**Bos taurus SPARCL1 (SPARC-like 1 (Hevin))**

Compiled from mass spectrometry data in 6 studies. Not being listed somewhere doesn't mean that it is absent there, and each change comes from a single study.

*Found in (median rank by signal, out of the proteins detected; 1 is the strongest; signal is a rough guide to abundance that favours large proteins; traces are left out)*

  vitreous humor [#110 of 1200 (1 study)]
  anterior pituitary [#1300 of 3800 (1 study)]
  cerebral cortex [#810 of 1200 (1 study)]
  testis [#1800 of 4400 (1 study)]
  arcuate nucleus [#2800 of 4300 (1 study)]

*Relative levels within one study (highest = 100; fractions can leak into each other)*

  ovarian medulla decellularized extracellular matrix 100, ovarian cortex decellularized extracellular matrix 79, oviduct decellularized extracellular matrix 44, endometrium decellularized extracellular matrix 36